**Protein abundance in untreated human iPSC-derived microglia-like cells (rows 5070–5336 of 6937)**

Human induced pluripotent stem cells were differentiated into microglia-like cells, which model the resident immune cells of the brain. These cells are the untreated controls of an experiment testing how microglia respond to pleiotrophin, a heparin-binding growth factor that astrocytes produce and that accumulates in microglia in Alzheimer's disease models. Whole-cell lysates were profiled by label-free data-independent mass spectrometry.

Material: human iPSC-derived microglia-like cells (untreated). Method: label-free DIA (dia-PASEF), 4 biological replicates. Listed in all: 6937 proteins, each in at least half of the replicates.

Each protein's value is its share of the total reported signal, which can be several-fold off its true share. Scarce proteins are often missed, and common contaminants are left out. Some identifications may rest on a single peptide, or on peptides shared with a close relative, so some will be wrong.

FMC1: 9.9 ppm; VPS72: 9.9 ppm; RMND5A: 9.9 ppm; ZNF24: 9.9 ppm; NAA35: 9.9 ppm; GCSH: 9.9 ppm; QSOX1: 9.9 ppm; NCAPD2: 9.9 ppm; PLEKHH2: 9.9 ppm; KIFAP3: 9.8 ppm; HLA-C: 9.8 ppm.
ERAL1: 9.8 ppm; YPEL5: 9.8 ppm; VARS2: 9.8 ppm; ZC3HAV1L: 9.8 ppm; OAS2: 9.8 ppm; FKRP: 9.8 ppm; MTRF1L: 9.8 ppm; DHFR: 9.8 ppm; NMNAT3: 9.8 ppm; MYO1B: 9.8 ppm; RAB43: 9.8 ppm.
PHKB: 9.8 ppm; KIT: 9.8 ppm; CX3CR1: 9.8 ppm; GDPD1: 9.8 ppm; APTX: 9.8 ppm; ARHGAP5: 9.8 ppm; ISY1: 9.8 ppm; TUBB6: 9.8 ppm; YES1: 9.8 ppm; SAA4: 9.8 ppm; CLCN2: 9.7 ppm.
TYRO3: 9.7 ppm; RBM4: 9.7 ppm; FPGT: 9.7 ppm; PEDS1: 9.7 ppm; HUS1: 9.7 ppm; MRPL51: 9.7 ppm; CNTRL: 9.7 ppm; DENND1A: 9.7 ppm; NCDN: 9.7 ppm; TRIM27: 9.7 ppm; APOBEC3F: 9.7 ppm.
CD200: 9.7 ppm; ATG16L2: 9.7 ppm; FERRY3: 9.7 ppm; MAP3K4: 9.7 ppm; CEBPZ: 9.6 ppm; RBM24/RBM38: 9.6 ppm; ATXN3: 9.6 ppm; PARS2: 9.6 ppm; POLR2M: 9.6 ppm; ST6GAL1: 9.6 ppm; PPP1R12C: 9.6 ppm.
APLP2: 9.6 ppm; MKRN1: 9.6 ppm; NAA80: 9.6 ppm, found in 3 of 4; SREK1: 9.6 ppm; ATP6V0A2: 9.6 ppm; BCAS3: 9.6 ppm; CD1D: 9.6 ppm; TAMM41: 9.6 ppm; TMEM120A: 9.6 ppm; PET100: 9.6 ppm; TRMT5: 9.6 ppm.
CD163L1: 9.5 ppm; GNPDA2: 9.5 ppm; LIG4: 9.5 ppm; COQ3: 9.5 ppm; WDR13: 9.5 ppm; ATCAY: 9.5 ppm; RPRD1A: 9.5 ppm; ATG12: 9.5 ppm; JUP: 9.5 ppm; KIAA0513: 9.5 ppm; INPP5F: 9.5 ppm.
DDX28: 9.5 ppm; STRBP: 9.5 ppm; CHMP5: 9.5 ppm; PPP1R11: 9.5 ppm; CD46: 9.5 ppm; FLRT3: 9.5 ppm; IGSF3: 9.5 ppm; SEC22A: 9.4 ppm; PRRC2A: 9.4 ppm; DOCK7: 9.4 ppm; KLHL42: 9.4 ppm.
BICD2: 9.4 ppm; PAK4: 9.4 ppm; MEPCE: 9.4 ppm; MRPS14: 9.4 ppm; P2RY13: 9.4 ppm; ZNF622: 9.4 ppm; SLAMF7: 9.4 ppm; TRAPPC2/TRAPPC2B: 9.4 ppm; SRGAP3: 9.4 ppm; NT5C3A: 9.4 ppm; WFS1: 9.4 ppm.
MRPL33: 9.4 ppm; LARP4: 9.4 ppm; UTP11: 9.4 ppm; BUD23: 9.4 ppm; RNASEL: 9.4 ppm; STAT4: 9.4 ppm; KLHL9: 9.4 ppm; NKTR: 9.4 ppm; DGAT1: 9.4 ppm; PNO1: 9.3 ppm; MEFV: 9.3 ppm.
PGBD5: 9.3 ppm; SLC38A10: 9.3 ppm; ATR: 9.3 ppm; RMDN2: 9.3 ppm; PLCL2: 9.3 ppm; MED1: 9.3 ppm; ZNF689: 9.3 ppm; FAM210A: 9.3 ppm; GDAP1: 9.3 ppm; TIMP1: 9.3 ppm; CHEK2: 9.3 ppm.
NXT1: 9.3 ppm; DNMT3A: 9.3 ppm; LEMD3: 9.3 ppm; DDX51: 9.2 ppm; POP4: 9.2 ppm; ATG9A: 9.2 ppm; MIER1: 9.2 ppm; HMCES: 9.2 ppm; RIN2: 9.2 ppm; ZC3H4: 9.2 ppm; RTF2: 9.2 ppm.
ALG8: 9.2 ppm; STEEP1: 9.2 ppm; COIL: 9.2 ppm; PTDSS2: 9.2 ppm; NSMCE3: 9.2 ppm; CFAP298: 9.2 ppm; METTL9: 9.2 ppm; SLC66A2: 9.2 ppm; EARS2: 9.2 ppm; RRP15: 9.2 ppm; HERC3: 9.2 ppm.
FAM118B: 9.2 ppm; DNASE1L1: 9.2 ppm; SNIP1: 9.2 ppm; CMTR2: 9.2 ppm; MAVS: 9.1 ppm; PAXIP1: 9.1 ppm; COMMD3: 9.1 ppm; FAM135A: 9.1 ppm; SAP130: 9.1 ppm; CFDP1: 9.1 ppm; ATP13A3: 9.1 ppm.
CCDC9: 9.1 ppm; MAFB: 9.1 ppm; DHX33: 9.1 ppm; SETX: 9.1 ppm; MINK1: 9.1 ppm; SMG1: 9.1 ppm; TMEM63B: 9.1 ppm; DST: 9.1 ppm; SMIM10L2A/SMIM10L2B/SMIM10: 9.1 ppm; AMFR: 9.1 ppm; KMT2A: 9.1 ppm.
TTC1: 9.1 ppm; MCUB: 9.1 ppm; PLEKHM2: 9.1 ppm; NOB1: 9.1 ppm; PLCD1: 9.1 ppm; PRXL2B: 9.1 ppm; COX16: 9.1 ppm; MINDY1: 9.1 ppm; CNOT8: 9.1 ppm; STX17: 9.1 ppm; TMA16: 9 ppm.
TMEM69: 9 ppm; LPGAT1: 9 ppm; FTSJ1: 9 ppm; SLC18B1: 9 ppm, found in 3 of 4; TIMP2: 9 ppm; CMC4: 9 ppm; SEPTIN3: 9 ppm; H1-2: 9 ppm; MSTO1: 9 ppm; ABHD17A: 9 ppm; BORCS5: 9 ppm.
ATP8B4: 9 ppm; CWC15: 9 ppm; EMC9: 9 ppm; ALKBH3: 9 ppm; NFKBIE: 9 ppm; WDR4: 9 ppm; ICMT: 9 ppm; TMEM165: 9 ppm; CFB: 9 ppm; NUDT6: 9 ppm; EIF2AK3: 9 ppm.
SNX33: 8.9 ppm; ACYP1: 8.9 ppm; REPS1: 8.9 ppm; RNF7: 8.9 ppm; BLTP3B: 8.9 ppm; ACTMAP: 8.9 ppm; SYNJ1: 8.9 ppm; NSMCE4A: 8.9 ppm; CTU1: 8.9 ppm; UBL3: 8.9 ppm; COL18A1: 8.9 ppm.
AHNAK: 8.9 ppm; KALRN: 8.9 ppm; S1PR2: 8.9 ppm; SUMO2: 8.9 ppm; HEBP2: 8.9 ppm; DNAAF5: 8.9 ppm; CCNT1: 8.8 ppm; NFKBIB: 8.8 ppm; EEF2K: 8.8 ppm; RSPRY1: 8.8 ppm; RBSN: 8.8 ppm.
MORC2: 8.8 ppm; FLCN: 8.8 ppm; AURKB: 8.8 ppm; PGM2L1: 8.8 ppm; TMEM176A: 8.8 ppm; FUT11: 8.8 ppm; WTAP: 8.8 ppm; TRAPPC14: 8.8 ppm; ZFYVE21: 8.8 ppm; DDX60: 8.8 ppm; INS-IGF2/INS: 8.8 ppm.
C17orf75: 8.8 ppm; GOLM2: 8.8 ppm; PACC1: 8.8 ppm; PPP2R5A: 8.8 ppm; SCRN3: 8.8 ppm; MED25: 8.7 ppm; STN1: 8.7 ppm; RAPGEF6: 8.7 ppm; RICTOR: 8.7 ppm; B3GNT5: 8.7 ppm; NDUFAF8: 8.7 ppm, found in 3 of 4.
LRATD2: 8.7 ppm; CNN3: 8.7 ppm; SHKBP1: 8.7 ppm; BPGM: 8.7 ppm; EP300: 8.7 ppm; FLYWCH2: 8.7 ppm; HPD: 8.7 ppm; STK26: 8.7 ppm; TCAF1: 8.7 ppm; FAM118A: 8.7 ppm; CAPN2: 8.7 ppm.
TMEM161A: 8.7 ppm; SLC25A32: 8.7 ppm; RAVER2: 8.7 ppm; SMARCA1: 8.6 ppm; GGPS1: 8.6 ppm; LSM1: 8.6 ppm; CDC26: 8.6 ppm; ZNF800: 8.6 ppm; NRDE2: 8.6 ppm; URB1: 8.6 ppm; ZNG1F/ZNG1C/ZNG1E: 8.6 ppm.
BET1: 8.6 ppm; POLR1D: 8.6 ppm; MEAK7: 8.6 ppm.